Chchd2 (Coiled-coil-helix-coiled-coil-helix domain containing 2), Rattus norvegicus

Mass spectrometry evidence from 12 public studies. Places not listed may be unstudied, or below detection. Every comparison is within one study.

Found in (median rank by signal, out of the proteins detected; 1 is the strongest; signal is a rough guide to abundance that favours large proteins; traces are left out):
astrocytes — #940 of 3700 (1 study)
PC12 cells — #1400 of 3900 (1 study)
cultured neuronal cells — #1900 of 6300 (1 study)
R28 cells — #1800 of 4200 (1 study)
heart — #2000 of 4300 (2 studies, 1100 to 2800)
oligodendrocyte precursor cells — #1800 of 3400 (1 study)
ovary — #1600 of 2300 (1 study)
cardiac fibroblasts — #1900 of 2800 (1 study)
cardiomyocytes — #2900 of 4200 (2 studies, 2000 to 3800)
neurointermediate lobe of pituitary — #3900 of 7800 (1 study)

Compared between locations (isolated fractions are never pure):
femoral bone tissue of rats | defect callus with scaffold vs contralateral bone, diabetic rats, 21 days | 2.1-fold higher (n=4)